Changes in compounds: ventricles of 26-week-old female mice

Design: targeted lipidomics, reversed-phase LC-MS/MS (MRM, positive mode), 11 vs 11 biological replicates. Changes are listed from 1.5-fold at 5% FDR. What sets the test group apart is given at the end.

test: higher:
compound	fold	q
TG O-50:2	62-fold	1e-15
PE O-16:0/18:2	57-fold	2e-18
TG O-54:2	46-fold	2e-15
TG O-54:4	41-fold	2e-15
TG O-52:1	34-fold	2e-15
TG O-54:3	31-fold	2e-15
PC O-34:2	28-fold	5e-18
TG O-52:2	24-fold	3e-15
TG O-50:1	24-fold	4e-15
PE O-16:0/20:3	23-fold	3e-15
LPC O-18:0	18-fold	4e-12
PE O-16:0/20:4	17-fold	2e-18
PE O-18:1/18:2	17-fold	4e-17
PC O-16:0/20:3	17-fold	2e-18
PC O-18:1/18:2	16-fold	7e-18
PC O-16:0/16:0	16-fold	5e-15
PC O-18:0/18:2	15-fold	4e-15
PC O-40:5	15-fold	1e-15
PE O-18:0/20:4	14-fold	2e-16
PC O-32:2	14-fold	1e-14
LPC O-16:0	13-fold	2e-08
PE O-34:1	12-fold	4e-15
PC O-18:1/18:1	11-fold	4e-15
PC O-32:1	11-fold	4e-15
PE P-16:0/18:3	11-fold	1e-07
PC O-18:0/20:4	10-fold	3e-14
SM 37:2;O2	10-fold	2e-14
TG O-52:0	9.3-fold	1e-11
LPC O-18:1	9-fold	3e-08
PE O-16:0/22:4	8.9-fold	4e-15
PC O-16:0/20:4	8.4-fold	2e-16
PC O-34:1	8-fold	2e-13
PC O-18:0/22:6	7.8-fold	3e-13
PE O-18:0/22:6	6.4-fold	8e-15
PC O-18:0/18:1	6.2-fold	4e-11
PE O-18:0/22:5	5.9-fold	9e-14
PC P-18:0/22:5	5.8-fold	7e-13
PE O-38:5	5.5-fold	7e-15
PE O-36:5	5.1-fold	8e-08
PE O-16:0/22:6	4.9-fold	9e-15
PC O-38:5	4.5-fold	9e-13
PC P-36:3	4.3-fold	1e-13
PC O-36:5	4.2-fold	1e-11
PE P-18:0/18:3	4-fold	3e-09
PI 17:0_18:1	4-fold	2e-05
PC O-34:4	3.8-fold	3e-10
PC O-42:6	3.8-fold	9e-05
PC O-40:7	3.7-fold	3e-05
PE O-18:1/22:6	3.6-fold	3e-06
PC O-16:0/18:0	3.3-fold	1e-07
PE P-16:0/18:2	3.2-fold	2e-12
PC O-16:0/22:6	3.2-fold	1e-09
PC 35:5	3.1-fold	0.0003
PC P-18:0/20:4	2.8-fold	3e-08
LPC O-22:1	2.7-fold	0.02
HexCer 18:1;O2/24:1	2.6-fold	0.009
LPE 18:2	2.6-fold	1e-05
PE P-18:0/18:2	2.6-fold	1e-11
HexCer 18:1;O2/24:0	2.5-fold	8e-05
PC P-16:0/20:4	2.4-fold	5e-07
PC P-18:0/18:2	2.3-fold	3e-09
SM 18:2;O2/17:0	2.2-fold	0.0007
PI 18:0_18:1	2.2-fold	3e-05
PC P-18:1/18:1	2.2-fold	2e-07
LPC O-20:0	2.1-fold	0.0003
PC P-16:0/16:1	2.1-fold	2e-05
PE P-18:1/20:4	2.1-fold	0.002
PE P-16:0/18:1	2.1-fold	1e-06
GM3 18:1;O2/16:0	2.1-fold	0.03
HexCer 18:1;O2/22:0	2-fold	0.002
LPE 20:4	2-fold	5e-07
PE P-18:0/22:6	2-fold	0.0003
PE P-18:0/20:4	2-fold	1e-05
PE P-16:0/20:4	1.9-fold	4e-05
PC P-38:5	1.9-fold	7e-06
LPE P-18:0	1.9-fold	0.04
PE P-18:1/18:2	1.9-fold	4e-07
PI 16:0_16:1	1.9-fold	0.02
PC P-16:0/18:3	1.9-fold	0.002
PE P-16:0/20:3	1.8-fold	0.004
TG 51:0	1.8-fold	0.01
PC P-16:0/18:2	1.8-fold	1e-07
SM 18:0;O2/16:0	1.8-fold	0.0007
PC P-18:0/22:6	1.8-fold	0.001
PG 36:1	1.7-fold	0.0002
PC P-16:0/20:5	1.7-fold	1e-05
LPC P-18:0	1.7-fold	0.04
PC 32:2	1.7-fold	0.0006
CE 24:1	1.7-fold	0.01
CE 20:1	1.7-fold	0.02
PE P-18:0/22:4	1.7-fold	0.001
LPC 20:4	1.7-fold	1e-05
Sphingosine	1.6-fold	0.03
PC 14:0_20:4	1.6-fold	0.0001
PI 18:0_20:2	1.6-fold	0.05
CE 17:0	1.6-fold	0.009
PC P-16:0/18:1	1.6-fold	5e-05
PE P-16:0/22:6	1.6-fold	0.008
Cer 18:1;O2/16:0	1.5-fold	9e-05
LPE 22:6	1.5-fold	2e-05
SM 18:0;O2/22:0	1.5-fold	0.05

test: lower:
molecule	fold	q
PE P-20:0/18:1	5.6-fold	0.0002
TG 54:4	4.2-fold	2e-05
TG 54:5	3.9-fold	7e-06
TG 54:3	3.6-fold	5e-05
TG 54:2	2.9-fold	8e-06
TG 56:8	2.9-fold	0.0002
TG 58:8	2.8-fold	0.0001
TG 52:2	2.8-fold	0.0004
PE P-20:0/20:4	2.8-fold	0.0005
DG 18:1_18:2	2.7-fold	0.0005
TG 52:3	2.7-fold	0.0006
DG 18:2_18:2	2.7-fold	0.0001
TG 56:7	2.6-fold	0.0004
PE P-20:0/22:6	2.6-fold	6e-08
TG 58:9	2.6-fold	0.0003
TG 54:6	2.6-fold	0.0005
TG 56:6	2.5-fold	9e-05
TG 52:1	2.5-fold	0.0002
PE P-20:0/18:2	2.4-fold	0.0007
DG 18:1_18:1	2.3-fold	0.002
PC 42:2	2.2-fold	0.0001
TG 52:4	2.2-fold	0.003
TG 53:2	2.2-fold	0.003
DG 18:1_18:3	2.1-fold	0.01
TG 50:1	2-fold	0.005
TG 54:1	1.9-fold	0.001
TG 50:3	1.9-fold	0.007
TG 50:4	1.9-fold	0.004
DG 16:0_18:2	1.9-fold	0.007
TG 50:2	1.9-fold	0.009
TG 58:10	1.8-fold	0.02
FA 18:1	1.7-fold	0.005
PE P-20:1/22:6	1.7-fold	0.02
DG 16:0_18:1	1.7-fold	0.006
TG 54:7	1.7-fold	0.05
PE P-20:1/20:4	1.6-fold	0.02
PE P-17:0/22:6	1.6-fold	0.01
PC 42:7	1.6-fold	0.007
PC 18:0_22:6	1.5-fold	0.0006
DG 16:0_22:5	1.5-fold	0.01

What differed: alkylglycerol diet vs standard chow, in non-transgenic mice. Healthy non-transgenic female mice were fed chow alone or chow containing 1.5% alkylglycerols for 16 weeks, from 10 to 26 weeks of age, and their ventricles were profiled by targeted LC-MS/MS. Alkylglycerols are ether-linked glycerol precursors that enter the plasmalogen biosynthetic pathway downstream of its peroxisomal steps. Plasmalogens are membrane phospholipids with a vinyl-ether bond at sn-1.

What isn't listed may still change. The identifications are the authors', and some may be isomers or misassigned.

The increases are dominated by alkyl ether lipids with 16:0, 18:0 or 18:1 ether chains, such as TG O-50:2, PE O-16:0/18:2 and PC O-34:2. Plasmalogens change in both directions, with PE P-16:0/18:3 and PE P-16:0/18:2 higher. Ordinary triglycerides and diacylglycerols fall, and plasmalogens with a 20:0 ether chain are also lower.